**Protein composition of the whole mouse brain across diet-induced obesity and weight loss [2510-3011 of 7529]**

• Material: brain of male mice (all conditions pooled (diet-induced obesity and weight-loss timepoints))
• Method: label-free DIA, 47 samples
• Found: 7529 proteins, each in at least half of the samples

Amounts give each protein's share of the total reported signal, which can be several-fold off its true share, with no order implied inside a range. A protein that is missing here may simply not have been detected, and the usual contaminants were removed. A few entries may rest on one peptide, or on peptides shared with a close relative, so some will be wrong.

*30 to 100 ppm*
• Aarsd1, Alanyl-tRNA editing protein Aarsd1
• Abcd3, ATP-binding cassette sub-family D member 3
• Abcf2, ATP-binding cassette sub-family F member 2
• Abhd17b, Alpha/beta hydrolase domain-containing protein 17B
• Acap2, Arf-GAP with coiled-coil, ANK repeat and PH domain-containing protein 2
• Acss1, Acetyl-coenzyme A synthetase 2-like, mitochondrial
• Adck1, AarF domain-containing protein kinase 1
• Adprs, ADP-ribosylhydrolase ARH3
• Agfg2, Arf-GAP domain and FG repeat-containing protein 2
• Agpat4, 1-acyl-sn-glycerol-3-phosphate acyltransferase delta
• Agrn, Agrin
• Ahi1, Jouberin
• Aida, Axin interactor, dorsalization-associated protein
• Anp32b, Acidic leucine-rich nuclear phosphoprotein 32 family member B
• Ap3s1, AP-3 complex subunit sigma-1
• Ap3s2, AP-3 complex subunit sigma-2
• Aplp1, Amyloid beta precursor like protein 1
• Arfgef1, Brefeldin A-inhibited guanine nucleotide-exchange protein 1
• Arfgef2, Brefeldin A-inhibited guanine nucleotide-exchange protein 2
• Arfgef3, Brefeldin A-inhibited guanine nucleotide-exchange protein 3
• Arhgap32, Rho GTPase-activating protein 32
• Arhgdib, Rho GDP-dissociation inhibitor 2
• Arhgef12, Rho guanine nucleotide exchange factor 12
• Arl1, ADP-ribosylation factor-like protein 1
• Armc8, Armadillo repeat-containing protein 8
• Astn1, Astrotactin-1
• Atg2b, Autophagy-related protein 2 homolog B
• Atl3, Atlastin-3
• Bax, Apoptosis regulator BAX
• Bclaf1, Bcl-2-associated transcription factor 1
• Btbd8, BTB/POZ domain-containing protein 8
• Bzw2, eIF5-mimic protein 1
• Calcoco1, Calcium-binding and coiled-coil domain-containing protein 1
• Capn5, Calpain-5
• Capns1, Calpain small subunit 1
• Cat, Catalase
• Ccdc136, Coiled-coil domain-containing protein 136
• Cd99l2, CD99 antigen-like protein 2
• Cdc42bpa, Serine/threonine-protein kinase MRCK alpha
• Cdc42ep4, Cdc42 effector protein 4
• Cdc42se2, CDC42 small effector protein 2
• Ces1c, Carboxylesterase 1C
• Cfap36, Cilia- and flagella-associated protein 36
• Chgb, Secretogranin-1
• Ciapin1, Anamorsin
• Cit, Citron Rho-interacting kinase
• Ckap4, Cytoskeleton-associated protein 4
• Cmbl, Carboxymethylenebutenolidase homolog
• Cope, Coatomer subunit epsilon
• Copz1, Coatomer subunit zeta-1
• Cp, Ceruloplasmin
• Cpt1c, Palmitoyl thioesterase CPT1C
• Cpt2, Carnitine O-palmitoyltransferase 2, mitochondrial
• Crat, Carnitine O-acetyltransferase
• Crtc1, CREB-regulated transcription coactivator 1
• Cryzl1, Quinone oxidoreductase-like protein 1
• Csk, Tyrosine-protein kinase CSK
• Csnk1a1, Casein kinase I isoform alpha
• Cstf2t, Cleavage stimulation factor subunit 2 tau variant
• Cul4b, Cullin-4B
• Daam2, Disheveled-associated activator of morphogenesis 2
• Dcaf7, DDB1- and CUL4-associated factor 7
• Dcaf8, DDB1- and CUL4-associated factor 8
• Dctn5, Dynactin subunit 5
• Ddi2, Protein DDI1 homolog 2
• Dgke, Diacylglycerol kinase epsilon
• Dgkg, Diacylglycerol kinase gamma
• Diaph2, Protein diaphanous homolog 2
• Dnaja4, DnaJ homolog subfamily A member 4
• Dnajb4, DnaJ homolog subfamily B member 4
• Dnajc7, DnaJ homolog subfamily C member 7
• Dock3, Dedicator of cytokinesis protein 3
• Dock4, Dedicator of cytokinesis protein 4
• Ehd2, EH domain-containing protein 2
• Eif2a, Eukaryotic translation initiation factor 2A
• Eif3g, Eukaryotic translation initiation factor 3 subunit G
• Elavl2, ELAV-like protein 2
• Elmo2, Engulfment and cell motility protein 2
• Emb, Embigin
• Enpp2, Autotaxin
• Epn3, Epsin-3
• Eps15, Epidermal growth factor receptor substrate 15
• Erbin, Erbin
• Etnppl, Ethanolamine-phosphate phospho-lyase
• Exoc2, Exocyst complex component 2
• Faf2, FAS-associated factor 2
• Fam131b, Protein FAM131B
• Fbl, rRNA 2'-O-methyltransferase fibrillarin
• Flad1, FAD synthase
• Fmnl1, Formin-like protein 1
• Fntb, Protein farnesyltransferase subunit beta
• Gab1, GRB2-associated-binding protein 1
• Gapvd1, GTPase-activating protein and VPS9 domain-containing protein 1
• Gatad2b, Transcriptional repressor p66-beta
• Gcn1, Stalled ribosome sensor GCN1
• Gde1, Glycerophosphodiester phosphodiesterase 1
• Gfm1, Elongation factor G, mitochondrial
• Gfus, GDP-L-fucose synthase
• Gga1, ADP-ribosylation factor-binding protein GGA1
• Gga3, ADP-ribosylation factor-binding protein GGA3
• Gipc1, PDZ domain-containing protein GIPC1
• Gmpr2, GMP reductase 2
• Gng5, Guanine nucleotide-binding protein G(I)/G(S)/G(O) subunit gamma-5
• Gpc1, Glypican-1
• Gpc4, Glypican-4
• Gpcpd1, Glycerophosphocholine phosphodiesterase GPCPD1
• Gpr37l1, G-protein coupled receptor 37-like 1
• Grk3, G protein-coupled receptor kinase 3
• Grm1, Metabotropic glutamate receptor 1
• Grm5, Metabotropic glutamate receptor 5
• Habp4, Intracellular hyaluronan-binding protein 4
• Hbs1l, HBS1-like protein
• Hccs, Holocytochrome c-type synthase
• Hdac6, Protein deacetylase HDAC6
• Hectd3, E3 ubiquitin-protein ligase HECTD3
• Hnrnpll, Heterogeneous nuclear ribonucleoprotein L-like
• Hspb1, Heat shock protein beta-1
• Htr2a, 5-hydroxytryptamine receptor 2A
• Iglon5, IgLON family member 5
• Itgb1, Integrin beta-1
• Jpt1, Jupiter microtubule associated homolog 1
• Kcnq2, Potassium voltage-gated channel subfamily KQT member 2
• Kiaa1671, Uncharacterized protein KIAA1671
• Kif3a, Kinesin-like protein KIF3A
• Kifbp, KIF-binding protein
• Klhl22, Kelch-like protein 22
• Kpna1, Importin subunit alpha-5
• Kpna2, Importin subunit alpha-1
• Lars2, Probable leucine--tRNA ligase, mitochondrial
• Lgi2, Leucine-rich repeat LGI family member 2
• Lin7b, Protein lin-7 homolog B
• Lman1, Protein ERGIC-53
• Lman2, Vesicular integral-membrane protein VIP36
• Lrrc28, Leucine-rich repeat-containing protein 28
• Lsm6, U6 snRNA-associated Sm-like protein LSm6
• M6pr, Cation-dependent mannose-6-phosphate receptor
• Magi1, Membrane-associated guanylate kinase, WW and PDZ domain-containing protein 1
• Man2c1, Alpha-mannosidase 2C1
• Mcam, Cell surface glycoprotein MUC18
• Mettl26, Methyltransferase-like 26
• Mical3, [F-actin]-monooxygenase MICAL3
• Mrpl9, Large ribosomal subunit protein bL9m
• Mvp, Major vault protein
• Mybbp1a, Myb-binding protein 1A
• Nagk, N-acetyl-D-glucosamine kinase
• Nck1, SH2/SH3 adapter protein Nck1
• Nck2, Cytoplasmic protein NCK2
• Ndufaf3, NADH dehydrogenase [ubiquinone] 1 alpha subcomplex assembly factor 3
• Ndufaf4, NADH dehydrogenase [ubiquinone] 1 alpha subcomplex assembly factor 4
• Nedd4, E3 ubiquitin-protein ligase NEDD4
• Nop56, Nucleolar protein 56
• Nop58, Nucleolar protein 58
• Nploc4, Nuclear protein localization protein 4 homolog
• Nrdc, Nardilysin
• Nudt10/Nudt11, Diphosphoinositol polyphosphate phosphohydrolase 3-alpha
• Numb, Protein numb homolog
• Nup93, Nuclear pore complex protein Nup93
• Ocrl, Inositol polyphosphate 5-phosphatase OCRL
• Omp, Olfactory marker protein
• Pam, Peptidyl-glycine alpha-amidating monooxygenase
• Parp1, Poly [ADP-ribose] polymerase 1
• Pcbd1, Pterin-4-alpha-carbinolamine dehydratase
• Pcdhga4, Protocadherin gamma-A4
• Pcp2, Purkinje cell protein 2
• Pdpk1, 3-phosphoinositide-dependent protein kinase 1
• Penk, Proenkephalin-A
• Pfkfb2, 6-phosphofructo-2-kinase/fructose-2,6-bisphosphatase 2
• Pgbd5, PiggyBac transposable element-derived protein 5
• Pgs1, CDP-diacylglycerol--glycerol-3-phosphate 3-phosphatidyltransferase, mitochondrial
• Pisd, Phosphatidylserine decarboxylase proenzyme, mitochondrial
• Plekhb1, Pleckstrin homology domain-containing family B member 1
• Plin3, Perilipin-3
• Pmm2, Phosphomannomutase 2
• Pmpcb, Mitochondrial-processing peptidase subunit beta
• Ppfia2, Liprin-alpha-2
• Ppih, Peptidyl-prolyl cis-trans isomerase H
• Ppm1b, Protein phosphatase 1B
• Ppp2r5a, Serine/threonine-protein phosphatase 2A 56 kDa regulatory subunit alpha isoform
• Ppp2r5b, Serine/threonine-protein phosphatase 2A 56 kDa regulatory subunit beta isoform
• Ppp6c, Serine/threonine-protein phosphatase 6 catalytic subunit
• Ppp6r2, Serine/threonine-protein phosphatase 6 regulatory subunit 2
• Pptc7, Protein phosphatase PTC7 homolog
• Prmt8, Protein arginine N-methyltransferase 8
• Prpf6, Pre-mRNA-processing factor 6
• Prps2, Ribose-phosphate pyrophosphokinase 2
• Pten, Phosphatidylinositol 3,4,5-trisphosphate 3-phosphatase and dual-specificity protein phosphatase PTEN
• Ptpn9, Tyrosine-protein phosphatase non-receptor type 9
• Pycr3, Pyrroline-5-carboxylate reductase 3
• Rab27a, Ras-related protein Rab-27A
• Rab27b, Ras-related protein Rab-27B
• Rab9a, Ras-related protein Rab-9A
• Rabggtb, Geranylgeranyl transferase type-2 subunit beta
• Rbbp4, Histone-binding protein RBBP4
• Rcc1, Regulator of chromosome condensation
• Reps2, RalBP1-associated Eps domain-containing protein 2
• Rer1, Protein RER1
• Rftn2, Raftlin-2
• Rgs12, Regulator of G-protein signaling 12
• Rgs17, Regulator of G-protein signaling 17
• Rimbp2, RIMS-binding protein 2
• Rimoc1, RAB7A-interacting MON1-CCZ1 complex subunit 1
• Rnpc3, RNA-binding region-containing protein 3
• RO60, RNA-binding protein Ro60
• Rp2, Protein XRP2
• Rpl35a, Large ribosomal subunit protein eL33
• Rptor, Regulatory-associated protein of mTOR
• Rtn4rl2, Reticulon-4 receptor-like 2
• S100a16, Protein S100-A16
• Safb2, Scaffold attachment factor B2
• Sar1a, Small COPII coat GTPase SAR1A
• Sart3, Spliceosome associated factor 3, U4/U6 recycling protein
• Scn2b, Sodium channel regulatory subunit beta-2
• Scoc, Short coiled-coil protein
• Scyl2, SCY1-like protein 2
• Sdc4, Syndecan-4
• Sec13, Protein SEC13 homolog
• Sec23ip, SEC23-interacting protein
• Selenot, Thioredoxin reductase-like selenoprotein T
• Sez6l, Seizure 6-like protein
• Sf1, Splicing factor 1
• Sf3a1, Splicing factor 3A subunit 1
• Sf3a3, Splicing factor 3A subunit 3
• Sh3bgrl2, SH3 domain-binding glutamic acid-rich-like protein 2
• Sh3kbp1, SH3 domain-containing kinase-binding protein 1
• Sipa1l1, Signal-induced proliferation-associated 1-like protein 1
• Slc22a23, Solute carrier family 22 member 23
• Slc30a9, Proton-coupled zinc antiporter SLC30A9, mitochondrial
• Slc7a10, Asc-type amino acid transporter 1
• Slc7a11, Cystine/glutamate transporter
• Slc7a8, Large neutral amino acids transporter small subunit 2
• Slirp, SRA stem-loop-interacting RNA-binding protein, mitochondrial
• Smpd3, Sphingomyelin phosphodiesterase 3
• Snap29, Synaptosomal-associated protein 29
• Snrnp200, U5 small nuclear ribonucleoprotein 200 kDa helicase
• Snrpd1, Small nuclear ribonucleoprotein Sm D1
• Sntb2, Beta-2-syntrophin
• Snx17, Sorting nexin-17
• Snx30, Sorting nexin-30
• Sord, Sorbitol dehydrogenase
• Srgap1, SLIT-ROBO Rho GTPase-activating protein 1
• Srrt, Serrate RNA effector molecule homolog
• Srsf5, Serine/arginine-rich splicing factor 5
• Stam2, Signal transducing adapter molecule 2
• Stard10, START domain-containing protein 10
• Stmn3, Stathmin-3
• Stt3a, Dolichyl-diphosphooligosaccharide--protein glycosyltransferase subunit STT3A
• Stx16, Syntaxin-16
• Supv3l1, ATP-dependent RNA helicase SUPV3L1, mitochondrial
• Svop, Synaptic vesicle 2-related protein
• Tacc1, Transforming acidic coiled-coil-containing protein 1
• Tamm41, Phosphatidate cytidylyltransferase, mitochondrial
• Tbc1d17, TBC1 domain family member 17
• Tbcc, Tubulin-specific chaperone C
• Tcea1, Transcription elongation factor A protein 1
• Tenm2, Teneurin-2
• Th, Tyrosine 3-monooxygenase
• Tial1, Nucleolysin TIAR
• Timm10, Mitochondrial import inner membrane translocase subunit Tim10
• Timm29, Mitochondrial import inner membrane translocase subunit Tim29
• Tmed9, Transmembrane emp24 domain-containing protein 9
• Tmem109, Voltage-gated monoatomic cation channel TMEM109
• Tmem160, Transmembrane protein 160
• Tmem256, Transmembrane protein 256
• Tnik, Traf2 and NCK-interacting protein kinase
• Tnks1bp1, 182 kDa tankyrase-1-binding protein
• Tnpo1, Transportin-1
• Tomm40l, Mitochondrial import receptor subunit TOM40B
• Top1, DNA topoisomerase 1
• Trappc1, Trafficking protein particle complex subunit 1
• Trio, Triple functional domain protein
• Triobp, TRIO and F-actin-binding protein
• Tspan9, Tetraspanin-9
• Ttr, Transthyretin
• Tubg2, Tubulin gamma-2 chain
• Txn2, Thioredoxin, mitochondrial
• Txndc5, Thioredoxin domain-containing protein 5
• Ubash3b, Ubiquitin-associated and SH3 domain-containing protein B
• Ube2z, Ubiquitin-conjugating enzyme E2 Z
• Ubl4a, Ubiquitin-like protein 4A
• Ubxn7, UBX domain-containing protein 7
• Usp10, Ubiquitin carboxyl-terminal hydrolase 10
• Usp15, Ubiquitin carboxyl-terminal hydrolase 15
• Vkorc1l1, Vitamin K epoxide reductase complex subunit 1-like protein 1
• Vps13a, Intermembrane lipid transfer protein VPS13A
• Vps25, Vacuolar protein-sorting-associated protein 25
• Vps33b, Vacuolar protein sorting-associated protein 33B
• Vps4a, Vacuolar protein sorting-associated protein 4A
• Vps50, Syndetin
• Wdr44, WD repeat-containing protein 44
• Wdr54, WD repeat-containing protein 54
• Wdr77, Methylosome protein WDR77
• Wdr91, WD repeat-containing protein 91
• Xylb, Xylulose kinase
• Ythdc2, 3'-5' RNA helicase YTHDC2
• Zc2hc1a, Zinc finger C2HC domain-containing protein 1A
• Zc3h6, Zinc finger CCCH domain-containing protein 6
• Zfr, Zinc finger RNA-binding protein

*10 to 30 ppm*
• Abca2, ATP-binding cassette sub-family A member 2
• Abcb1a, ATP-dependent translocase ABCB1
• Abcf1, ATP-binding cassette sub-family F member 1
• Acaca, Acetyl-CoA carboxylase 1
• Acox1, Peroxisomal acyl-coenzyme A oxidase 1
• Acsf3, Malonate--CoA ligase ACSF3, mitochondrial
• Acss2, Acetyl-coenzyme A synthetase, cytoplasmic
• Adgrb1, Adhesion G protein-coupled receptor B1
• Adgrb2, Adhesion G protein-coupled receptor B2
• Afap1, Actin filament-associated protein 1
• Afdn, Afadin
• Ankrd63, Ankyrin repeat domain-containing protein 63
• Anp32e, Acidic leucine-rich nuclear phosphoprotein 32 family member E
• Arhgef17, Rho guanine nucleotide exchange factor 17
• Asap2, Arf-GAP with SH3 domain, ANK repeat and PH domain-containing protein 2
• Ate1, Arginyl-tRNA--protein transferase 1
• Atp1a4, Sodium/potassium-transporting ATPase subunit alpha-4
• Atxn2l, Ataxin-2-like protein
• Baz1b, Tyrosine-protein kinase BAZ1B
• Bcam, Basal cell adhesion molecule
• Bcat2, Branched-chain-amino-acid aminotransferase, mitochondrial
• Brox, BRO1 domain-containing protein BROX
• Cacnb3, Voltage-dependent L-type calcium channel subunit beta-3
• Camsap3, Calmodulin-regulated spectrin-associated protein 3
• Caps2, Calcyphosin-2
• Cbln1, Cerebellin-1
• Cbr4, 3-oxoacyl-[acyl-carrier-protein] reductase
• Ccdc22, Coiled-coil domain-containing protein 22
• Ccdc6, Coiled-coil domain-containing protein 6
• Ccny, Cyclin-Y
• Celf1, CUGBP Elav-like family member 1
• Chn2, Beta-chimaerin
• Chtop, Chromatin target of PRMT1 protein
• Clcn3, H(+)/Cl(-) exchange transporter 3
• Clptm1, Putative lipid scramblase CLPTM1
• Cnih2, Protein cornichon homolog 2
• Cnnm2, Metal transporter CNNM2
• Cnot1, CCR4-NOT transcription complex subunit 1
• Coq6, Ubiquinone biosynthesis monooxygenase COQ6, mitochondrial
• Csnk1d, Casein kinase I isoform delta
• Cyth2, Cytohesin-2
• Czib, CXXC motif containing zinc binding protein
• Dad1, Dolichyl-diphosphooligosaccharide--protein glycosyltransferase subunit DAD1
• Ddx42, ATP-dependent RNA helicase DDX42
• Derl1, Derlin-1
• Dhrs7, Dehydrogenase/reductase SDR family member 7
• Dis3l2, DIS3-like exonuclease 2
• Dmrtc1, Doublesex- and mab-3-related transcription factor C1
• Dnajb1, DnaJ homolog subfamily B member 1
• Dusp15, Dual specificity protein phosphatase 15
• Eef1e1, Eukaryotic translation elongation factor 1 epsilon-1
• Eif3k, Eukaryotic translation initiation factor 3 subunit K
• Eif3m, Eukaryotic translation initiation factor 3 subunit M
• Elp1, Elongator complex protein 1
• Exoc5, Exocyst complex component 5
• Exoc7, Exocyst complex component 7
• Fam114a2, Protein FAM114A2
• Fam120c, Constitutive coactivator of PPAR-gamma-like protein 2
• Fam234b, Protein FAM234B
• Fam98a, Protein FAM98A
• Fdxr, NADPH:adrenodoxin oxidoreductase, mitochondrial
• Fnta, Protein farnesyltransferase/geranylgeranyltransferase type-1 subunit alpha
• Frrs1l, DOMON domain-containing protein FRRS1L
• G3bp1, Ras GTPase-activating protein-binding protein 1
• Gfer, FAD-linked sulfhydryl oxidase ALR
• Gid8, Glucose-induced degradation protein 8 homolog
• Gjb6, Gap junction beta-6 protein
• Gmds, GDP-mannose 4,6 dehydratase
• Gmppa, Mannose-1-phosphate guanylyltransferase regulatory subunit alpha
• Gorasp2, Golgi reassembly-stacking protein 2
• Gpsm1, G-protein-signaling modulator 1
• Hexa, Beta-hexosaminidase subunit alpha
• Hid1, Protein HID1
• Hmga1, High mobility group protein HMG-I/HMG-Y
• Hmgb3, High mobility group protein B3
• Hpx, Hemopexin
• Hsd11b1, 11-beta-hydroxysteroid dehydrogenase 1
• Inpp5f, Phosphatidylinositide phosphatase SAC2
• Kif3b, Kinesin-like protein KIF3B
• Kifap3, Kinesin-associated protein 3
• Klc4, Kinesin light chain 4
• Ksr2, Kinase suppressor of Ras 2
• Lgals1, Galectin-1
• Llgl1, Lethal(2) giant larvae protein homolog 1
• Lnpep, Leucyl-cystinyl aminopeptidase
• Lpgat1, Acyl-CoA:lysophosphatidylglycerol acyltransferase 1
• Lrba, Lipopolysaccharide-responsive and beige-like anchor protein
• Lrpap1, Alpha-2-macroglobulin receptor-associated protein
• Lrrc40, Leucine-rich repeat-containing protein 40
• Maip1, m-AAA protease-interacting protein 1, mitochondrial
• Map2k7, Dual specificity mitogen-activated protein kinase kinase 7
• Mapk9, Mitogen-activated protein kinase 9
• Mesd, LRP chaperone MESD
• Metap2, Methionine aminopeptidase 2
• Miga2, Mitoguardin 2
• Mogs, Mannosyl-oligosaccharide glucosidase
• Mpp3, MAGUK p55 subfamily member 3
• Mrpl37, Large ribosomal subunit protein mL37
• Mrps23, Small ribosomal subunit protein mS23
• Msrb2, Methionine-R-sulfoxide reductase B2, mitochondrial
• mt-Nd3, NADH-ubiquinone oxidoreductase chain 3
• Mta1, Metastasis-associated protein MTA1
• Mtap, S-methyl-5'-thioadenosine phosphorylase
• Mup6/Mup1, Major urinary protein 6
• Naa25, N-alpha-acetyltransferase 25, NatB auxiliary subunit
• Ncstn, Nicastrin
• Ndel1, Nuclear distribution protein nudE-like 1
• Neurod2, Neurogenic differentiation factor 2
• Nqo2, Ribosyldihydronicotinamide dehydrogenase [quinone]
• Nt5c3a, Cytosolic 5'-nucleotidase 3A
• Nudt5, ADP-sugar pyrophosphatase
• Olfm2, Noelin-2
• Osbpl6, Oxysterol-binding protein-related protein 6
• Oscp1, Protein OSCP1
• Pacs2, Phosphofurin acidic cluster sorting protein 2
• Pbdc1, Protein PBDC1
• Pcsk9, Proprotein convertase subtilisin/kexin type 9
• Pdxdc1, Pyridoxal-dependent decarboxylase domain-containing protein 1
• Phaf1, Phagosome assembly factor 1
• Phf5a, PHD finger-like domain-containing protein 5A
• Pick1, PRKCA-binding protein
• Pik3c3, Phosphatidylinositol 3-kinase catalytic subunit type 3
• Pik3r4, Phosphoinositide 3-kinase regulatory subunit 4
• Pitrm1, Presequence protease, mitochondrial
• Pkia, cAMP-dependent protein kinase inhibitor alpha
• Plcd1, 1-phosphatidylinositol 4,5-bisphosphate phosphodiesterase delta-1
• Pls1, Plastin-1
• Pnpt1, Polyribonucleotide nucleotidyltransferase 1, mitochondrial
• Ppm1g, Protein phosphatase 1G
• Ppp1r21, Protein phosphatase 1 regulatory subunit 21
• Prelid3a, PRELI domain containing protein 3A
• Prkag2, 5'-AMP-activated protein kinase subunit gamma-2
• Psme2, Proteasome activator complex subunit 2
• Psme3, Proteasome activator complex subunit 3
• Ptgds, Prostaglandin-H2 D-isomerase
• Qars1, Glutamine--tRNA ligase
• Rab11fip5, Rab11 family-interacting protein 5
• Rab15, Ras-related protein Rab-15
• Rab33b, Ras-related protein Rab-33B
• Rabif, Guanine nucleotide exchange factor MSS4
• Ralgapa1, Ral GTPase-activating protein subunit alpha-1
• Ranbp3, Ran-binding protein 3
• Rasa3, Ras GTPase-activating protein 3
• Rasgrf2, Ras-specific guanine nucleotide-releasing factor 2
• Retreg3, Reticulophagy regulator 3
• Ric8a, Chaperone Ric-8A
• Rims3, Regulating synaptic membrane exocytosis protein 3
• Rlbp1, Retinaldehyde-binding protein 1
• Rock1, Rho-associated protein kinase 1
• Rpl29, Large ribosomal subunit protein eL29
• Rundc3a, RUN domain-containing protein 3A
• Rwdd1, RWD domain-containing protein 1
• S100a1, Protein S100-A1
• Sbds, Ribosome maturation protein SBDS
• Selenoi, Ethanolaminephosphotransferase 1
• Serpine2, Glia-derived nexin
• Sf3b6, Splicing factor 3B subunit 6
• Sh2b1, SH2B adapter protein 1
• Shprh, E3 ubiquitin-protein ligase SHPRH
• Slc20a2, Sodium-dependent phosphate transporter 2
• Slc25a46, Mitochondrial outer membrane protein SLC25A46
• Slc27a1, Long-chain fatty acid transport protein 1
• Slc6a5, Sodium- and chloride-dependent glycine transporter 2
• Smarca2, SWI/SNF-related matrix-associated actin-dependent regulator of chromatin subfamily A member 2
• Smn1, Survival motor neuron protein
• Snrpf, Small nuclear ribonucleoprotein F
• Spata2l, Spermatogenesis-associated protein 2-like protein
• Spg7, Mitochondrial inner membrane m-AAA protease component paraplegin
• Sqor, Sulfide:quinone oxidoreductase, mitochondrial
• Stat3, Signal transducer and activator of transcription 3
• Ston2, Stonin-2
• Stt3b, Dolichyl-diphosphooligosaccharide--protein glycosyltransferase subunit STT3B
• Stxbp5l, Syntaxin-binding protein 5-like
• Sumo1, Small ubiquitin-related modifier 1
• Tbcel, Tubulin-specific chaperone cofactor E-like protein
• Tcp11l1, T-complex protein 11-like protein 1
• Tenm1, Teneurin-1
• Tgm2, Protein-glutamine gamma-glutamyltransferase 2
• Timm23, Mitochondrial import inner membrane translocase subunit Tim23
• Tm9sf4, Transmembrane 9 superfamily member 4
• Tmed4, Transmembrane emp24 domain-containing protein 4
• Tmem35a, Novel acetylcholine receptor chaperone
• Tmub1, Transmembrane and ubiquitin-like domain-containing protein 1
• Tnpo3, Transportin-3
• Tomm5, Mitochondrial import receptor subunit TOM5 homolog
• Top2b, DNA topoisomerase 2-beta
• Trappc9, Trafficking protein particle complex subunit 9
• Trp53i11, Tumor protein p53-inducible protein 11
• Tsc22d4, TSC22 domain family protein 4
• Ttc1, Tetratricopeptide repeat protein 1
• Ttc21b, Tetratricopeptide repeat protein 21B
• Ttpal, Alpha-tocopherol transfer protein-like
• Ubp1, Upstream-binding protein 1
• Ubxn1, UBX domain-containing protein 1
• Usp46, Ubiquitin carboxyl-terminal hydrolase 46
• Vac14, Protein VAC14 homolog
• Vps13c, Intermembrane lipid transfer protein VPS13C
• Vps16, Vacuolar protein sorting-associated protein 16 homolog
• Vps39, Vam6/Vps39-like protein
• Wdr26, WD repeat-containing protein 26
• Wdr82, WD repeat-containing protein 82
• Wnk1, Serine/threonine-protein kinase WNK1
• Xab2, Pre-mRNA-splicing factor SYF1
• Ybx1, Y-box-binding protein 1
• Zfand2b, AN1-type zinc finger protein 2B